Title: Mus musculus Sos2, Son of sevenless homolog 2

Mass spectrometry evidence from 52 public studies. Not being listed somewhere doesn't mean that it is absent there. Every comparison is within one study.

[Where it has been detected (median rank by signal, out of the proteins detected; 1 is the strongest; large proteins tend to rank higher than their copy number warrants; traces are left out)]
- pancreatic epithelial cells [no. 810 of 5400 (1 study)]
- primary neurons [no. 1900 of 9200 (1 study)]
- glomeruli [no. 2700 of 9700 (1 study)]
- fetal liver HSPCs [no. 1800 of 3800 (1 study)]
- blood myeloid cells [no. 2500 of 6000 (1 study)]
- quadriceps muscle [no. 2200 of 4000 (1 study)]
- lung neutrophils [no. 2300 of 4200 (1 study)]
- podocytes [no. 2100 of 3500 (1 study)]
- striatum [no. 3200 of 7800 (3 studies, 2600 to 4900)]
- brain endothelial cells [no. 2800 of 5800 (2 studies, 1100 to 4500)]
- spinal cord macrophages [no. 3600 of 8400 (1 study)]
- bone marrow neutrophils [no. 2600 of 4200 (1 study)]
- small intestine [no. 3300 of 6900 (1 study)]
- kidney glomerulus [no. 3900 of 8800 (1 study)]
- NSC-34 cells [no. 3300 of 6300 (1 study)]
- cortical astrocytes [no. 3500 of 6500 (1 study)]
- B16-F10 cells [no. 3800 of 7400 (1 study)]
- midbrain [no. 3100 of 5100 (1 study)]
- glomerular endothelial cells [no. 2800 of 4000 (1 study)]
- dorsal root ganglion [no. 4100 of 8800 (2 studies, 1700 to 6600)]
- hypothalamus [no. 3500 of 6000 (1 study)]
- brain [no. 4100 of 8300 (5 studies, 3700 to 4400)]
- thoracic aorta [no. 4000 of 7900 (1 study)]
- bone marrow-derived macrophages [no. 4000 of 7100 (2 studies, 3600 to 4400)]
- testis [no. 4600 of 9600 (2 studies, 4400 to 4800)]
- N9 microglia [no. 3900 of 6300 (1 study)]
- kidney [no. 5100 of 11000 (1 study)]
- liver [no. 4800 of 9200 (2 studies, 3800 to 5800)]
- gonadal white adipocytes [no. 4600 of 7600 (1 study)]
- cortical neurons [no. 4900 of 8600 (1 study)]
- cerebral cortex [no. 5000 of 8600 (1 study)]
- lung [no. 5300 of 9400 (2 studies, 5100 to 5500)]
- spinal cord [no. 4600 of 6900 (1 study)]
- retina [no. 4800 of 7300 (1 study)]
- thalamus [no. 5300 of 8800 (1 study)]
- MIN6 cells [no. 5300 of 8300 (1 study)]
- thymus [no. 5300 of 8000 (1 study)]
- pancreatic islets [no. 5700 of 8500 (2 studies, 5600 to 5700)]
- subcutaneous adipose tissue [no. 5800 of 8700 (1 study)]
- hippocampus [no. 5700 of 8400 (1 study)]
- embryonic fibroblasts [no. 6200 of 9000 (1 study)]
- visceral adipose tissue [no. 6100 of 8700 (1 study)]

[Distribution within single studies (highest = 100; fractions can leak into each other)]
- dorsal spinal cord 100, dorsal root ganglion 61, sciatic nerve 23

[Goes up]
- 50 nM rapamycin (40 h) vs DMSO in Ctu1 knockout cells [mouse EPP2 pancreatic cancer cells with doxycycline-induced Cas9]: 1.6× (n=5)
- Rbm20 R636Q knock-in vs wild type [NP-40 soluble fraction of left ventricles of 14-17 week old mice]: 1.4× (n=6)

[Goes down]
- LPS and IL-4 (24 h) vs naive [CD19+ B cells sorted from lymph nodes of adult C57BL/6 mice]: 2.3× (n=3)
- anti-CD40 (40 h) vs naive [B cells purified from lymph nodes of adult C57BL/6 mice]: quantified only in naive (n=3)
- anti-IgM (40 h) vs naive [B cells purified from lymph nodes of adult C57BL/6 mice]: quantified only in naive (n=3)
- anti-IgM + anti-CD40 (40 h) vs naive [B cells purified from lymph nodes of adult C57BL/6 mice]: quantified only in naive (n=3)
- FOXK1 overexpression vs empty vector, both activated with CD3/CD28 for 48 h [primary CD4+ T cells from mice transduced with a Foxk1 vector vs primary CD4+ T cells from mice transduced with an empty vector]: 1.6× (n=4)

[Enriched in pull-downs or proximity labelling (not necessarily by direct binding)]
- Advillin-Cre TurboID vs Cre-negative control, both given biotin water [streptavidin pull-downs from L3-L5 dorsal root ganglia of adult mice fed biotin water]: quantified only in TurboID neurons (n=8)
- BIN1 isoform 1-TurboID vs cytosolic TurboID proximity labeling [streptavidin pull-downs of TurboID-biotinylated proteins from mouse N2a neuroblastoma cells stably expressing TurboID, labelled with 50 µM biotin for 30 min]: 3.8× (n=3)

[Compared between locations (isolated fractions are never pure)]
- dorsal spinal cord vs dorsal root ganglia [Mus musculus]: 1.6× higher (n=6)
- liver vs brain [Mus musculus]: 1.5× lower (n=2)
- podocytes vs endothelial cells [Mus musculus]: 1.6× higher (n=5)